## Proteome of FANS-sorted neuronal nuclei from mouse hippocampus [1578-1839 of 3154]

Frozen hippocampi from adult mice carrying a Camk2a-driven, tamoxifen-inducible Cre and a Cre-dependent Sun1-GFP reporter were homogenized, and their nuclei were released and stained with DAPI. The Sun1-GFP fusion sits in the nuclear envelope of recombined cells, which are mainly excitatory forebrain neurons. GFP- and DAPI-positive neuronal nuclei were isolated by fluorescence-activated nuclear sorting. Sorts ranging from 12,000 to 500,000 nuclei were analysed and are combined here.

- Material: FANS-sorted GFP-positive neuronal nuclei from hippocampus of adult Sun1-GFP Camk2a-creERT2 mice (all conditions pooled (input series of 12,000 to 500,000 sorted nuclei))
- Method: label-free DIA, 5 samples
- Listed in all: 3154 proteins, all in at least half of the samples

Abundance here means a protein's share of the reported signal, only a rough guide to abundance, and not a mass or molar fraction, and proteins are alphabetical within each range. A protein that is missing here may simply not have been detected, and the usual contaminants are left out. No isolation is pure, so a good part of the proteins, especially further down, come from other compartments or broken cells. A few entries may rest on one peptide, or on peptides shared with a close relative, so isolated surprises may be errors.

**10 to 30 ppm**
symbol	description	annotated in
2310022A10Rik	Isoform of Q8R3Y5, RIKEN cDNA 2310022A10 gene	
2410002F23Rik	Isoform of Q3TE80, RIKEN cDNA 2410002F23 gene	
Abt1	Activator of basal transcription 1	nucleus and nucleolus
Acat1	Acetyl-CoA acetyltransferase, mitochondrial	mitochondrion
Acsbg1	Long-chain-fatty-acid--CoA ligase ACSBG1	cytoplasm and cytoplasmic vesicle
Actr8	Actin-related protein 8	nucleus and chromosome
Aff4	AF4/FMR2 family member 4	nucleus and chromosome
Akap5	A-kinase anchor protein 5	postsynaptic recycling endosome membrane and cell projection
Ap3d1	AP-3 complex subunit delta-1	cytoplasm and Golgi
Arhgap1	Rho GTPase-activating protein 1	cytoplasm
Arhgap32	Rho GTPase-activating protein 32	postsynaptic density and cell projection
Arhgdia	Rho GDP-dissociation inhibitor 1	cytoplasm
Arhgef6	Rho guanine nucleotide exchange factor 6	cell projection and lamellipodium
Arpc5l	Actin-related protein 2/3 complex subunit 5-like protein	cytoplasm and cytoskeleton
Asf1a/Asf1b	Histone chaperone ASF1A	nucleus and chromosome
Ash1l	Histone-lysine N-methyltransferase ASH1L	nucleus and cell junction
Astn1	Astrotactin-1	cell membrane and perikaryon
Atp5if1	ATPase inhibitor, mitochondrial	mitochondrion
Bclaf3	BCLAF1 and THRAP3 family member 3	mitochondrion
Bcorl1	BCL-6 corepressor-like protein 1	nucleus
Bhlhe22	Isoform of Q8C6A8, Basic helix-loop-helix family, member e22	
Brsk1	Serine/threonine-protein kinase BRSK1	cytoplasm and nucleus
C2cd4c	C2 calcium-dependent domain-containing protein 4C	
Ca2	Carbonic anhydrase 2	cytoplasm and cell membrane
Cabin1	Calcineurin binding protein 1	
Cacna2d3	Voltage-dependent calcium channel subunit alpha-2/delta-3	membrane
Cacnb1	Isoform of Q8R3Z5, Voltage-dependent L-type calcium channel subunit beta-1	
Cadm2	Cell adhesion molecule 2	cell membrane and synapse
Caprin1	Caprin-1	cytoplasm and cytoplasmic ribonucleoprotein granule
Capza1	F-actin-capping protein subunit alpha-1	cytoplasm and cytoskeleton
Cbx7	Chromobox protein homolog 7	nucleus and chromosome
Ccar1	Cell division cycle and apoptosis regulator protein 1	cytoplasm and perinuclear region
Ccdc9b	Coiled-coil domain-containing protein 9B	
Ccnt1	Cyclin-T1	nucleus
Cct2	T-complex protein 1 subunit beta	cytoplasm
Cdh13	Cadherin-13	cell membrane and cytoplasm
Cdkl5	Cyclin-dependent kinase-like 5	nucleus and cytoplasm
Cenpa	Histone H3-like centromeric protein A	nucleus and chromosome
Cep170	Centrosomal protein of 170 kDa	cytoplasm and cytoskeleton
Cep170b	Centrosomal protein of 170 kDa protein B	cytoplasm and cytoskeleton
Clasp1	CLIP-associating protein 1	cytoplasm and cytoskeleton
Cldn11	Claudin-11	cell junction and tight junction
Clmn	Calmin	membrane and cytoplasm
Cmpk1	UMP-CMP kinase	nucleus and cytoplasm
Copa	Coatomer subunit alpha	cytoplasm and Golgi
Cpe	Carboxypeptidase E	cytoplasmic vesicle and secretory vesicle
Cpsf4	Isoform of Q8BQZ5, Cleavage and polyadenylation specificity factor subunit 4	
Cpsf7	Cleavage and polyadenylation specificity factor subunit 7	nucleus and cytoplasm
Csrp1	Cysteine and glycine-rich protein 1	nucleus
Cul4a	Cullin-4A	
Cwc25	Pre-mRNA-splicing factor CWC25 homolog	nucleus
Cyb5a	Cytochrome b5	endoplasmic reticulum and microsome membrane
Dars1	Aspartate--tRNA ligase, cytoplasmic	cytoplasm
Dclk2	Serine/threonine-protein kinase DCLK2	cytoplasm and cytoskeleton
Dctn1	Dynactin subunit 1	cytoplasm and cytoskeleton
Dhx16	RNA helicase	
Dmxl2	DmX-like protein 2	cytoplasmic vesicle and secretory vesicle
Dnaja2	DnaJ homolog subfamily A member 2	membrane
Dnajb3	DnaJ homolog subfamily B member 3	
Dpysl3	Dihydropyrimidinase-related protein 3	cytoplasm and cell projection
Dpysl4	Dihydropyrimidinase-related protein 4	cytoplasm
Dst	Isoform of Q91ZU6, Dystonin	
Efr3b	Protein EFR3 homolog B	cell membrane and cytoplasm
Eloa	Elongin-A	nucleus
Elob	Elongin-B	nucleus
Elof1	Transcription elongation factor 1 homolog	nucleus and chromosome
Emg1	Ribosomal RNA small subunit methyltransferase NEP1	nucleus and nucleolus
Ensa	Alpha-endosulfine	cytoplasm
Eps15l1	Epidermal growth factor receptor substrate 15-like 1	cell membrane and nucleus
Esf1	ESF1 homolog	nucleus and nucleolus
Exoc4	Exocyst complex component 4	midbody and midbody ring
Exosc10	Exosome complex component 10	cytoplasm and nucleus
Exosc9	Exosome complex component RRP45	cytoplasm and nucleus
Fam81a	Protein FAM81A	postsynaptic density and cytoplasm
Fbxo41	F-box only protein 41	
Fcf1	rRNA-processing protein FCF1 homolog	nucleus and nucleolus
Fth1	Ferritin heavy chain	cytoplasm and cytoplasmic vesicle
Fubp1	Far upstream element-binding protein 1	nucleus
Gatad1	GATA zinc finger domain-containing protein 1	nucleus
Gde1	Glycerophosphodiester phosphodiesterase 1	cell membrane and cytoplasmic vesicle membrane
Gk	Glycerol kinase	mitochondrion and nucleus
Gm20390	Gm20390 readthrough, Nucleoside diphosphate kinase	
Gna13	Guanine nucleotide-binding protein subunit alpha-13	membrane and melanosome
Gnb5	Guanine nucleotide-binding protein subunit beta-5	membrane
Gng10	Guanine nucleotide-binding protein G(I)/G(S)/G(O) subunit gamma-10	cell membrane
Gng5	Guanine nucleotide-binding protein G(I)/G(S)/G(O) subunit gamma-5	cell membrane
Gpc4	Glypican-4	cell membrane and secreted
Gsk3b	Glycogen synthase kinase-3 beta	cytoplasm and nucleus
Gspt1	Eukaryotic peptide chain release factor GTP-binding subunit ERF3A	
Gtf2b	Transcription initiation factor IIB	nucleus and chromosome
Gtf2h2	General transcription factor IIH subunit 2	nucleus
Gtf3c5	General transcription factor 3C polypeptide 5	nucleus
Hcfc2	Host cell factor 2	cytoplasm and nucleus
Hdac3	Histone deacetylase 3	nucleus and chromosome
Hivep2	Transcription factor HIVEP2	nucleus
Hlf	Hepatic leukemia factor	nucleus
Hsp90b1	Endoplasmin	endoplasmic reticulum and sarcoplasmic reticulum lumen
Hspa12a	Heat shock 70 kDa protein 12A	cytoplasm and nucleus
Hspa4l	Heat shock 70 kDa protein 4L	cytoplasm and nucleus
Ice1	Little elongation complex subunit 1	nucleus and cajal body
Impa1	Inositol monophosphatase 1	cytoplasm
Ints4	Integrator complex subunit 4	nucleus and cytoplasm
Ints5	Integrator complex subunit 5	nucleus and cytoplasm
Ints6	Integrator complex subunit 6	nucleus and chromosome
Ints9	Integrator complex subunit 9	nucleus and cytoplasm
Kat14	Cysteine-rich protein 2-binding protein	nucleus and cytoplasm
Kat2a	Histone acetyltransferase KAT2A	nucleus and chromosome
Kbtbd11	Kelch repeat and BTB domain-containing protein 11	
Kif21b	Kinesin-like protein KIF21B	cytoplasm and cytoskeleton
Klf13	Krueppel-like factor 13	nucleus
Kmt5a	N-lysine methyltransferase KMT5A	nucleus and chromosome
Krt8	Keratin, type II cytoskeletal 8	cytoplasm and nucleus
Ksr1	Kinase suppressor of Ras 1	cytoplasm and membrane
Lasp1	LIM and SH3 domain protein 1	cytoplasm and cell cortex
Lemd3	Isoform of Q9WU40, LEM domain containing 3	
Leo1	RNA polymerase-associated protein LEO1	nucleus
Lgalsl	Galectin-related protein	
Llph	Protein LLP homolog	nucleus and nucleolus
Lmo7	LIM domain only 7	
Lrrc57	Leucine-rich repeat-containing protein 57	membrane
Lsm14a	Protein LSM14 homolog A	cytoplasm and p-body
Mad2l1	Mitotic spindle assembly checkpoint protein MAD2A	nucleus and chromosome
Map2k1	Dual specificity mitogen-activated protein kinase kinase 1	cytoplasm and cytoskeleton
Mapk10	Mitogen-activated protein kinase 10	cytoplasm and membrane
Mapre3	Microtubule-associated protein RP/EB family member 3	cytoplasm and cytoskeleton
Mau2	MAU2 chromatid cohesion factor homolog	nucleus and nucleoplasm
Maz	Isoform of P56671, MYC-associated zinc finger protein (purine-binding transcription factor)	
Mbip	MAP3K12-binding inhibitory protein 1	nucleus and cytoplasm
Mcrs1	Microspherule protein 1	nucleus and nucleolus
Med6	Mediator of RNA polymerase II transcription subunit 6	nucleus
Micos13	MICOS complex subunit MIC13	mitochondrion
Msi1	RNA-binding protein Musashi homolog 1	cytoplasm and nucleus
Mtarc2	Mitochondrial amidoxime reducing component 2	mitochondrion and peroxisome
Nhsl2	NHS-like protein 2	
Nos1ap	Carboxyl-terminal PDZ ligand of neuronal nitric oxide synthase protein	cell projection and filopodium
Nr2f2	COUP transcription factor 2	nucleus
Nsd2	Histone-lysine N-methyltransferase NSD2	nucleus and chromosome
Numbl	Numb-like protein	cytoplasm
Nutf2	Nuclear transport factor 2	cytoplasm and cytosol
Opa3	Optic atrophy 3 protein homolog	mitochondrion
Opalin	Opalin	cell membrane
Pals2	Protein PALS2	membrane
Pcmt1	Protein-L-isoaspartate(D-aspartate) O-methyltransferase	cytoplasm and cytosol
Pdcd6	Programmed cell death protein 6	endoplasmic reticulum and cytoplasmic vesicle
Pdhx	Pyruvate dehydrogenase protein X component, mitochondrial	mitochondrion
Pdxp	Chronophin	cytoplasm and cytosol
Phc2	Polyhomeotic-like protein 2	nucleus
Phf20l1	PHD finger protein 20-like protein 1	nucleus
Pi15	Peptidase inhibitor 15	secreted
Plcb1	1-phosphatidylinositol 4,5-bisphosphate phosphodiesterase beta-1	nucleus and cytoplasm
Polr1c	DNA-directed RNA polymerases I and III subunit RPAC1	nucleus and cytoplasm
Ppfia3	Liprin-alpha-3	cytoplasm and cytoplasmic vesicle
Ppm1h	Protein phosphatase 1H	nucleus and cytoplasm
Ppp5c	Serine/threonine-protein phosphatase 5	nucleus and cytoplasm
Prkca	Isoform of P20444, Protein kinase C	
Prkra	Interferon-inducible double-stranded RNA-dependent protein kinase activator A	cytoplasm and perinuclear region
Prpsap2	Phosphoribosyl pyrophosphate synthase-associated protein 2	
Prrt1	Proline-rich transmembrane protein 1	cell membrane and synapse
Psmb1	Proteasome subunit beta type-1	cytoplasm and nucleus
Psmc1	26S proteasome regulatory subunit 4	cytoplasm and nucleus
Psmc4	26S proteasome regulatory subunit 6B	cytoplasm and nucleus
Psmc6	26S proteasome regulatory subunit 10B	cytoplasm and nucleus
Psmd7	26S proteasome non-ATPase regulatory subunit 7	
Ptpn11	Tyrosine-protein phosphatase non-receptor type 11	cytoplasm
Ptprd	Receptor-type tyrosine-protein phosphatase delta	membrane
Purg	Purine-rich element-binding protein gamma	nucleus
Pygb	Glycogen phosphorylase, brain form	
Q80X32	UPF0461 protein C5orf24 homolog	
Rab5a	Ras-related protein Rab-5A	cell membrane and early endosome membrane
Rapgef2	Isoform of Q8CHG7, Rap guanine nucleotide exchange factor (GEF) 2	
Rapgef4	Rap guanine nucleotide exchange factor 4	cytoplasm and membrane
Rbm19	Probable RNA-binding protein 19	nucleus and nucleolus
Rcor1	REST corepressor 1	nucleus
Reep5	Isoform of Q60870, Receptor accessory protein 5	
Rgs7	Isoform of O54829, Regulator of G protein signaling 7	
Rnpc3	RNA-binding region-containing protein 3	nucleus
Rock2	Rho-associated protein kinase 2	cytoplasm and cell membrane
Rpf1	Ribosome production factor 1	nucleus and nucleolus
Rpl34	Large ribosomal subunit protein eL34	cytoplasm and cytosol
Rpl35	Large ribosomal subunit protein uL29	cytoplasm
Rpl36	Large ribosomal subunit protein eL36	cytoplasm and cytosol
Rplp0	Large ribosomal subunit protein uL10	nucleus and cytoplasm
Rpn1	Dolichyl-diphosphooligosaccharide--protein glycosyltransferase subunit 1	endoplasmic reticulum
Samm50	Sorting and assembly machinery component 50 homolog	mitochondrion and cytoplasm
Sbf1	Myotubularin-related protein 5	cytoplasm and perinuclear region
Scn2a	Sodium channel protein type 2 subunit alpha	cell membrane
Senp1	Sentrin-specific protease 1	nucleus and cytoplasm
Septin11	Septin-11	cytoplasm and cytoskeleton
Septin4	Septin-4	cytoplasm and cell projection
Sfswap	Splicing factor, suppressor of white-apricot homolog	nucleus
Sfxn5	Sideroflexin-5	mitochondrion
Sgip1	SH3-containing GRB2-like protein 3-interacting protein 1	membrane and clathrin-coated pit
Sipa1l3	Signal-induced proliferation-associated 1-like protein 3	apical cell membrane
Skic8	Superkiller complex protein 8	nucleus and cytoplasm
Skt	Sickle tail protein	cytoplasm and cytoskeleton
Slc25a46	Mitochondrial outer membrane protein SLC25A46	mitochondrion
Slc2a3	Solute carrier family 2, facilitated glucose transporter member 3	cell membrane and perikaryon
Slc30a3	Probable proton-coupled zinc antiporter SLC30A3	cytoplasmic vesicle and secretory vesicle
Slc4a10	Sodium-driven chloride bicarbonate exchanger	basolateral cell membrane and apical cell membrane
Slc6a17	Sodium-dependent neutral amino acid transporter SLC6A17	cytoplasmic vesicle and secretory vesicle
Slu7	Pre-mRNA-splicing factor SLU7	nucleus and cytoplasm
Slx4ip	Protein SLX4IP	
Smap1	Stromal membrane-associated protein 1	cell membrane
Smc5	Structural maintenance of chromosomes protein 5	nucleus and chromosome
Snap47	Synaptosomal-associated protein 47	endomembrane system and cytoplasm
Snph	Syntaphilin	membrane and synapse
Sort1	Sortilin	Golgi and endosome membrane
Specc1	Isoform of Q5SXY1, Sperm antigen with calponin homology and coiled-coil domains 1	
Srbd1	Isoform of Q497V5, S1 RNA binding domain 1	
Src	Proto-oncogene tyrosine-protein kinase Src	cell membrane and mitochondrion
Srek1	Splicing regulatory glutamine/lysine-rich protein 1	nucleus
Srpk2	SRSF protein kinase 2	cytoplasm and nucleus
Srrm4	Serine/arginine repetitive matrix protein 4	nucleus
Ssbp1	Isoform of Q9CYR0, Single-stranded DNA-binding protein	
Stag2	Isoform of O35638, Cohesin subunit SA	
Strap	Serine-threonine kinase receptor-associated protein	cytoplasm and nucleus
Strn	Striatin	cytoplasm and membrane
Suv39h2	Histone-lysine N-methyltransferase SUV39H2	nucleus and chromosome
Suz12	Polycomb protein Suz12	nucleus and chromosome
Synj2bp	Synaptojanin-2-binding protein	mitochondrion and cytoplasm
Tanc2	Protein TANC2	cell projection and dendritic spine
Tbl3	Transducin beta-like protein 3	nucleus and nucleolus
Terf2ip	Telomeric repeat-binding factor 2-interacting protein 1	nucleus and cytoplasm
Thsd7a	Thrombospondin type-1 domain-containing protein 7A	cell membrane and cell projection
Tmem30a	Cell cycle control protein 50A	membrane and cell membrane
Tnks1bp1	182 kDa tankyrase-1-binding protein	nucleus and cytoplasm
Tomm22	Mitochondrial import receptor subunit TOM22 homolog	mitochondrion
Trim2	Tripartite motif-containing protein 2	cytoplasm
Trim24	Transcription intermediary factor 1-alpha	nucleus and cytoplasm
Trim41	E3 ubiquitin-protein ligase TRIM41	cytoplasm and nucleus
Trim46	Tripartite motif-containing protein 46	cell projection and axon
Tspan7	Tetraspanin-7	membrane
Ttc14	Isoform of Q9CSP9, Tetratricopeptide repeat domain 14	
Ube2l3	Ubiquitin-conjugating enzyme E2 L3	nucleus and cytoplasm
Ube2m	NEDD8-conjugating enzyme Ubc12	
Ube2o	(E3-independent) E2 ubiquitin-conjugating enzyme UBE2O	cytoplasm and nucleus
Ube2v1	Ubiquitin-conjugating enzyme E2 variant 1	nucleus
Usp42	Ubiquitin carboxyl-terminal hydrolase 42	
Usp5	Ubiquitin carboxyl-terminal hydrolase 5	cytoplasm and stress granule
Utp23	rRNA-processing protein UTP23 homolog	nucleus and nucleolus
Vrk3	Serine/threonine-protein kinase VRK3	nucleus and cytoplasm
Wdr36	Isoform of Q3TAQ9, WD repeat domain 36	
Wdr82	WD repeat-containing protein 82	nucleus and chromosome
Wrap53	Telomerase Cajal body protein 1	nucleus and cajal body
Ykt6	Synaptobrevin homolog YKT6	cytoplasm and cytosol
Zbtb4	Zinc finger and BTB domain-containing protein 4	nucleus and chromosome
Zc3hav1	Zinc finger CCCH-type antiviral protein 1	cytoplasm and nucleus
Zc3hc1	Zinc finger C3HC-type protein 1	nucleus
Zcchc24	Zinc finger CCHC domain-containing protein 24	
Zfp106	Isoform of O88466, Zinc finger protein 106	
Zfp37	Zinc finger protein 37	nucleus
Zfp619	Zinc finger protein 619	
Zfp62	Zinc finger protein 62	nucleus
Zmym2	Zinc finger MYM-type protein 2	nucleus
Znf280d	Zinc finger protein 280D	nucleus
Znf319	Zinc finger protein 319	nucleus
Znf32	Zinc finger protein 32	nucleus
Znf365	Protein ZNF365	cytoplasm and cytoskeleton
Znf48	Zinc finger protein 48	nucleus
Znf740	Zinc finger protein 740	nucleus
Znhit1	Zinc finger HIT domain-containing protein 1	nucleus
Zzz3	ZZ-type zinc finger-containing protein 3	nucleus